## Danio rerio khdrbs1a, KH domain-containing, RNA-binding, signal transduction-associated protein 1

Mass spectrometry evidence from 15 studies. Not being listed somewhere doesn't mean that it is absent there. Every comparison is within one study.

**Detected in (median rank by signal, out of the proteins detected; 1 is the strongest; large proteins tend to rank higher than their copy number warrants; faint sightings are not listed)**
- PAC2 cells [rank 91 of 6400 (1 study)]
- endothelial cells [rank 52 of 2000 (1 study)]
- larval trunk [rank 160 of 5700 (1 study)]
- liver [rank 160 of 5200 (1 study)]
- eye [rank 180 of 2700 (1 study)]
- larva [rank 120 of 1300 (1 study)]
- atrium [rank 260 of 5300 (1 study)]
- telencephalon [rank 120 of 700 (1 study)]
- ventricle [rank 360 of 5000 (1 study)]
- gastrointestinal tract [rank 260 of 1700 (1 study)]
- testis [rank 210 of 1100 (1 study)]
- tectum and habenula [rank 170 of 720 (1 study)]
- embryo [rank 340 of 2700 (2 studies, 44 to 640)]
- heart atrium [rank 310 of 830 (1 study)]
- medulla oblongata [rank 310 of 580 (1 study)]
- sperm [rank 1100 of 4700 (1 study)]

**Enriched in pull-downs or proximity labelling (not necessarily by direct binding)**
- fully decellularized vs native whole ventricles [ventricles of adult zebrafish hearts]: 1.6-fold (n=3)